clpxb ATP-dependent clpX-like chaperone, mitochondrial in Danio rerio

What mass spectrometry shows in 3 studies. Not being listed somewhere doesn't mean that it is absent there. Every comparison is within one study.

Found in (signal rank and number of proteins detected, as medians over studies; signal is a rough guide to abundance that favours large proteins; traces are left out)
ventricle | #1900 of 5000 (1 study)
atrium | #2400 of 5300 (1 study)
liver | #2700 of 5200 (1 study)
PAC2 cells | #4300 of 6400 (1 study)

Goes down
day 28 (late stationary phase) vs day 4 (early exponential phase) — zebrafish PAC2 embryonic cell line cultured cells — 1.7× (n=3)
day 18 (early stationary phase) vs day 7 (mid-exponential phase) — zebrafish PAC2 embryonic cell line cultured cells — 2.2× (n=3)